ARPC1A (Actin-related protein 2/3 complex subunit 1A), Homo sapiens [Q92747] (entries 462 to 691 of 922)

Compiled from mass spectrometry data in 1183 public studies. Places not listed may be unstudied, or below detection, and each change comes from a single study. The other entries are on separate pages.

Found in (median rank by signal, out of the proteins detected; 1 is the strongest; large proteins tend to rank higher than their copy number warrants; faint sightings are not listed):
• PSN1 cells — no. 2300 of 8900 (1 study)
• A549 cells (Homo sapiens with Influenza B virus) — no. 1800 of 5300 (1 study)
• Huh-7 Lunet cells — no. 1300 of 2700 (1 study)
• BEAS-2B cells — no. 1800 of 5100 (2 studies, 1300 to 2200)
• A-498 cells — no. 1800 of 5300 (2 studies, 1400 to 2100)
• differentiated neurons — no. 1400 of 3200 (1 study)
• amnion — no. 1100 of 2100 (1 study)
• retina — no. 1600 of 4100 (2 studies, 1200 to 1900)
• SK-MEL-28 cells — no. 2600 of 11000 (1 study)
• exocrine pancreas parenchyma — no. 1200 of 2500 (1 study)
• THP-1 cells (Homo sapiens with Semliki Forest virus) — no. 1700 of 4900 (1 study)
• carotid atherosclerotic plaque — no. 1400 of 3000 (2 studies, 870 to 1900)
• U2OS cells — no. 1900 of 5900 (16 studies, middle half 1500 to 2600)
• NCI-H2030 cells — no. 1900 of 5600 (2 studies, 950 to 2800)
• liver endothelial cells — no. 2300 of 8400 (1 study)
• LN-229 cells — no. 1300 of 2900 (1 study)
• CCRF-CEM cells — no. 1500 of 3600 (1 study)
• SW1710 cells — no. 1300 of 2500 (1 study)
• Huh7 xenograft tumor (Homo sapiens with Mus musculus) — no. 1700 of 4400 (1 study)
• MelJuSo cells — no. 2100 of 6700 (1 study)
• colorectal cancer organoids — no. 2000 of 6200 (3 studies, 1100 to 2600)
• N/TERT-1 keratinocytes — no. 2100 of 6900 (1 study)
• RPTEC/TERT1 cells — no. 1500 of 3300 (2 studies, 1200 to 1800)
• prostate — no. 1300 of 2500 (3 studies, 1200 to 1300)
• microglia — no. 2100 of 7200 (1 study)
• ileum — no. 1500 of 3500 (1 study)
• subcutaneous adipose tissue — no. 1600 of 3900 (3 studies, 1100 to 2300)
• KGN cells — no. 1600 of 4100 (3 studies, 480 to 2100)
• MCF-7 cells — no. 1800 of 5000 (27 studies, middle half 1400 to 2600)
• OKF6/TERT1 cells — no. 1600 of 4100 (1 study)
• placenta — no. 1000 of 1600 (3 studies, 900 to 1200)
• pleura — no. 1900 of 5500 (1 study)
• HaCaT cells — no. 2100 of 7100 (4 studies, 1300 to 4300)
• placental villi (Homo sapiens with Zika virus) — no. 1400 of 3200 (1 study)
• WM239A cells — no. 2200 of 7200 (1 study)
• EBC-1 cells — no. 2100 of 7100 (1 study)
• BxPC-3 cells — no. 1500 of 3300 (3 studies, 1400 to 1500)
• HepaRG cells — no. 1300 of 2400 (1 study)
• lung endothelial cells — no. 2400 of 8500 (1 study)
• SCC13 cells — no. 1700 of 4400 (1 study)
• hESC-derived organoids — no. 2200 of 7200 (1 study)
• A549 cells — no. 2100 of 6300 (22 studies, middle half 1600 to 2800)
• HFFF-TERT fibroblasts (Homo sapiens with human cytomegalovirus) — no. 2000 of 5800 (1 study)
• Caco-2 cells (Homo sapiens with Severe acute respiratory syndrome coronavirus 2) — no. 1900 of 5100 (4 studies, 1100 to 2300)
• neutrophils — no. 1500 of 3200 (3 studies, 1400 to 2300)
• CD4+CCR6+ T cells — no. 1800 of 5000 (1 study)
• olfactory neuroepithelial cells — no. 1400 of 2900 (1 study)
• bone marrow mesenchymal stromal cells — no. 1800 of 4800 (2 studies, 920 to 2700)
• Panc 10.05 cells — no. 2000 of 5500 (1 study)
• tumor — no. 2100 of 6200 (1 study)
• dermal microvascular endothelial cells — no. 2200 of 6700 (2 studies, 2100 to 2200)
• AsPC-1 cells — no. 2000 of 5300 (2 studies, 1400 to 2500)
• kidney endothelial cells — no. 2500 of 8500 (1 study)
• urine — no. 1300 of 2200 (3 studies, 480 to 1400)
• jejunal mucosa — no. 2200 of 6400 (1 study)
• pancreatic tumor epithelium — no. 1500 of 3200 (1 study)
• MDA-MB-415 cells — no. 1700 of 4000 (1 study)
• alveolar type 2 epithelial cells — no. 1400 of 2600 (1 study)
• Caki-2 cells — no. 1600 of 3300 (1 study)
• HepG2 cells — no. 2200 of 6700 (17 studies, middle half 1800 to 2400)
• placental villi — no. 1600 of 3200 (1 study)
• fibroblastic foci — no. 1400 of 2700 (1 study)
• brainstem organoids — no. 1500 of 3000 (1 study)
• THP-1 cells — no. 2100 of 5900 (12 studies, middle half 1300 to 2600)
• Jurkat cells — no. 2200 of 6500 (15 studies, middle half 1600 to 2600)
• HFFF2 cells (Homo sapiens with Human betaherpesvirus 5) — no. 2300 of 6800 (1 study)
• monocyte-derived macrophages — no. 2200 of 6300 (2 studies)
• appendix — no. 1300 of 2000 (1 study)
• lung adenocarcinoma cells — no. 2400 of 7100 (2 studies, 1700 to 3000)
• stem cell-derived islets — no. 1900 of 4700 (1 study)
• A549 cells (Homo sapiens with Influenza A virus) — no. 2400 of 7100 (4 studies, 1300 to 3200)
• bone marrow stromal stem cells — no. 1700 of 3700 (1 study)
• HL-60 cells — no. 2100 of 5500 (2 studies, 1600 to 2500)
• PEER cells — no. 1600 of 3400 (1 study)
• SD-1 cells — no. 2100 of 5700 (1 study)
• 1321N1 cells — no. 2900 of 11000 (1 study)
• cancer cell lines — no. 2400 of 6900 (2 studies, 1900 to 2800)
• HFF-1 cells (Homo sapiens with Human betaherpesvirus 5) — no. 2000 of 5100 (1 study)
• RMG-1 cells — no. 1400 of 2500 (1 study)
• hepatocyte spheroids — no. 1600 of 3100 (2 studies)
• VM-Cub-1 cells — no. 1400 of 2400 (1 study)
• tumor pericytes — no. 2200 of 5600 (1 study)
• PANC-1 and stellate cell co-culture — no. 1400 of 2200 (1 study)
• RH36 cells — no. 1900 of 4300 (1 study)
• fibroblasts (Homo sapiens with human cytomegalovirus) — no. 2400 of 6600 (1 study)
• MIA PaCa-2 cells — no. 2300 of 6100 (8 studies, middle half 2100 to 2500)
• MV4-11 cells — no. 2400 of 6700 (5 studies, 2300 to 3500)
• ES-2 cells — no. 2000 of 4800 (1 study)
• seminal vesicle — no. 1300 of 1800 (1 study)
• HSB-2 cells — no. 1700 of 3300 (1 study)
• KG-1 cells — no. 2300 of 6000 (1 study)
• HCT116 cells — no. 2400 of 6700 (19 studies, middle half 2100 to 2800)
• C3A cells — no. 1700 of 3400 (1 study)
• mammary xenograft tumor (Homo sapiens with Mus musculus) — no. 2700 of 8100 (1 study)
• NIH:OVCAR-3 cells — no. 2100 of 4900 (1 study)
• MOLM-13 cells — no. 2600 of 7600 (2 studies)
• MM6 cells — no. 2300 of 5900 (1 study)
• A375 cells — no. 2300 of 5900 (8 studies, middle half 1800 to 3000)
• RD cells (Homo sapiens with Enterovirus A71) — no. 1500 of 2600 (1 study)
• hepatic progenitor cells — no. 1700 of 3400 (1 study)
• thymus — no. 1700 of 3100 (1 study)
• synovial membrane — no. 2500 of 7000 (1 study)
• NCI-H838 cells — no. 1700 of 3100 (1 study)
• myocardium — no. 1600 of 2800 (1 study)
• SK-HEP-1 cells — no. 1800 of 3600 (1 study)
• pancreatic cancer cells — no. 2500 of 7000 (2 studies, 1100 to 4000)
• P12-ICHIKAWA cells — no. 1700 of 3300 (1 study)
• liver spheroids — no. 2300 of 5900 (1 study)
• pluripotent stem cells — no. 2300 of 5600 (1 study)
• SW1463 cells — no. 2800 of 8600 (1 study)
• SW1990 cells — no. 2600 of 7000 (1 study)
• VCaP cells — no. 2400 of 6300 (2 studies, 1300 to 3600)
• proximal tubular epithelial cells — no. 2400 of 6400 (1 study)
• AML cells — no. 2300 of 5700 (2 studies, 2200 to 2400)
• SW48 cells — no. 1800 of 3400 (1 study)
• EOL-1 cells — no. 2400 of 5900 (1 study)
• SK-BR-3 cells — no. 2300 of 5700 (2 studies, 1500 to 3200)
• adipose tissue mast cells — no. 1700 of 3000 (1 study)
• OV81.2 cells — no. 2700 of 7200 (1 study)
• honeycomb cyst airway — no. 1900 of 3500 (1 study)
• MOLT-4 cells — no. 2200 of 5000 (1 study)
• PLB-985 cells — no. 2400 of 5900 (1 study)
• SK-MEL-239 cells — no. 2200 of 4700 (1 study)
• dental plaque (microbial community with Homo sapiens) — no. 1600 of 2500 (1 study)
• skin mast cells — no. 1700 of 2900 (1 study)
• bile duct — no. 2200 of 4600 (1 study)
• LN-18 cells — no. 1500 of 2300 (1 study)
• BJ-5ta cells — no. 2600 of 6400 (1 study)
• SK-OV-3 cells — no. 2100 of 4400 (4 studies, 1100 to 2400)
• pancreatic tumor — no. 1600 of 2600 (3 studies, 1600 to 3600)
• GAMG cells — no. 2700 of 7000 (2 studies, 1500 to 4000)
• U1 cells (Homo sapiens with Human immunodeficiency virus 1) — no. 2600 of 6400 (1 study)
• anus — no. 1700 of 2600 (1 study)
• KARPAS-45 cells — no. 1900 of 3400 (1 study)
• RCC4 cells — no. 2600 of 6300 (1 study)
• THP-1 macrophages (Homo sapiens with Vaccinia virus) — no. 2800 of 7200 (1 study)
• H441 cells — no. 2900 of 7700 (2 studies, 2400 to 3400)
• hepatocyte-like cells — no. 1900 of 3300 (1 study)
• liver sinusoidal endothelial cells — no. 2800 of 6800 (1 study)
• A549 cells (Homo sapiens with Simian adenovirus Y25 with Severe acute respiratory syndrome coronavirus 2) — no. 2700 of 6400 (1 study)
• VL-17A cells — no. 2600 of 6100 (1 study)
• blastocyst — no. 2500 of 5800 (1 study)
• mobilized peripheral blood CD34+ cells — no. 3100 of 8300 (1 study)
• breast cell lines — no. 1600 of 2300 (1 study)
• PL-21 cells — no. 2600 of 5700 (1 study)
• podocytes — no. 1700 of 2400 (1 study)
• Mono-Mac-6 cells — no. 2600 of 6000 (1 study)
• trophoblast stem cells — no. 2500 of 5200 (2 studies, 2000 to 3000)
• T cells — no. 2000 of 3500 (4 studies, 1700 to 2600)
• KURAMOCHI cells — no. 2500 of 5100 (1 study)
• H4 neuroglioma cells — no. 2100 of 3500 (1 study)
• OCI-AML2 cells — no. 2500 of 5200 (2 studies, 2200 to 2800)
• DKFZ-BT66 cells — no. 2700 of 5700 (1 study)
• germinal vesicle oocytes — no. 2700 of 6000 (1 study)
• SCaBER cells — no. 2600 of 5400 (1 study)
• HCCLM3 cells — no. 2700 of 5800 (1 study)
• SQ20B cells — no. 2000 of 3200 (1 study)
• leukemic stem/progenitor cells — no. 3200 of 7800 (1 study)
• SCC-25 cells — no. 2000 of 3300 (1 study)
• tonsil — no. 2600 of 5000 (1 study)
• ACHN cells — no. 2100 of 3400 (1 study)
• iPSC-derived macrophages — no. 2700 of 5300 (3 studies, 2300 to 2700)
• mature monocyte-derived dendritic cells (Homo sapiens with human herpesvirus 2) — no. 2300 of 3800 (1 study)
• DU145 cells — no. 2900 of 6200 (2 studies, 2000 to 3800)
• skull bone marrow — no. 2400 of 4300 (1 study)
• H460 cells — no. 3000 of 6500 (1 study)
• HEL92.1.7 cells — no. 2800 of 5800 (1 study)
• HepAD38 cells — no. 2500 of 4400 (1 study)
• MCF7-TR cells — no. 2100 of 3100 (1 study)
• bronchoalveolar lavage fluid — no. 2500 of 4600 (1 study)
• chronic lymphocytic leukemia cells — no. 2300 of 3600 (2 studies, 1700 to 2800)
• colon cancer cells — no. 3000 of 6100 (1 study)
• N/TERT keratinocytes — no. 2600 of 4700 (1 study)
• adrenal gland — no. 3000 of 6300 (3 studies, 1200 to 4200)
• U-937 cells — no. 3100 of 6400 (3 studies, 2900 to 3900)
• JHOC-5 cells — no. 3200 of 6900 (2 studies)
• Flp-In T-REx 293 cells — no. 3500 of 8300 (1 study)
• monocyte-derived mature dendritic cells (Homo sapiens with Human alphaherpesvirus 2) — no. 2400 of 3900 (1 study)
• jejunal enteroids — no. 3200 of 6700 (1 study)
• mature monocyte-derived dendritic cells (Homo sapiens with human herpesvirus 1) — no. 2400 of 3800 (1 study)
• TEX cells — no. 3200 of 6800 (1 study)
• CD34+ hematopoietic stem/progenitor cells — no. 3300 of 7000 (1 study)
• KMS-34 cells — no. 2700 of 4700 (1 study)
• K029A cells — no. 3300 of 6600 (1 study)
• peripheral blood leukemia cells — no. 3000 of 5500 (1 study)
• monocyte-derived mature dendritic cells (Homo sapiens with Human alphaherpesvirus 1) — no. 2500 of 3900 (1 study)
• CaOV3 cells — no. 2900 of 5000 (1 study)
• KBM-7 cells — no. 3500 of 7500 (1 study)
• HaCaT cells (Homo sapiens with Human alphaherpesvirus 1) — no. 3100 of 5800 (1 study)
• skull — no. 3000 of 5100 (1 study)
• soleus muscle — no. 2800 of 4700 (2 studies, 1700 to 4000)
• JeKo-1 cells — no. 3100 of 5500 (1 study)
• SK-MEL-2 cells — no. 3400 of 6600 (1 study)
• SKM-1 cells — no. 3200 of 6000 (1 study)
• BeWo b30 cells — no. 2600 of 4000 (1 study)
• OV231 cells — no. 3500 of 7200 (1 study)
• cultured cancer cells — no. 3800 of 8300 (1 study)
• monocyte-derived mature dendritic cells — no. 2600 of 3800 (1 study)
• peripheral blood AML blasts — no. 3100 of 5500 (1 study)
• ChiPS4 cells — no. 2600 of 3900 (1 study)
• skin-derived mast cells — no. 2700 of 4100 (1 study)
• pelvis — no. 3100 of 5400 (1 study)
• K562 cells — no. 3700 of 7400 (8 studies, middle half 3200 to 4000)
• IGROV1 cells — no. 3100 of 5200 (1 study)
• AMO-1 cells — no. 3100 of 5300 (1 study)
• MD55A3 cells — no. 3800 of 7700 (1 study)
• vertebra — no. 3300 of 5700 (1 study)
• SK-N-SH cells (Homo sapiens with Severe acute respiratory syndrome coronavirus 2) — no. 3000 of 4600 (1 study)
• intermediate monocytes — no. 2800 of 4100 (1 study)
• CD4+ CAR-T cells — no. 3200 of 5100 (1 study)
• peripheral blood leukocytes — no. 2800 of 4100 (1 study)
• pelvis bone marrow — no. 3300 of 5500 (1 study)
• UT-7 cells — no. 3400 of 5900 (1 study)
• PEO1 cells — no. 3600 of 6300 (1 study)
• T2 cells — no. 3100 of 4700 (1 study)
• lung microvascular endothelial cells — no. 3100 of 4600 (1 study)
• Burkitt lymphoma tumor — no. 3200 of 4900 (1 study)
• 2-cell embryo — no. 3600 of 6100 (1 study)
• NB4 cells — no. 3600 of 6000 (1 study)
• MEL202 R625G-DEG cells — no. 4200 of 7900 (1 study)
• peripheral blood mononuclear cells — no. 3900 of 6600 (1 study)
• OCI-AML3 cells — no. 3700 of 6000 (1 study)
• ML-2 cells — no. 3700 of 5800 (1 study)
• intestinal epithelial cell monolayers — no. 3600 of 5500 (1 study)
• CD8+ CAR-T cells — no. 3900 of 6400 (1 study)
• low-grade serous ovarian carcinoma cell lines — no. 3600 of 5500 (1 study)
• Kasumi-1 cells — no. 3800 of 5900 (1 study)
• OVSAHO cells — no. 3500 of 5000 (1 study)
• synovial fibroblasts — no. 3800 of 6000 (1 study)
• enteroids — no. 4200 of 6300 (1 study)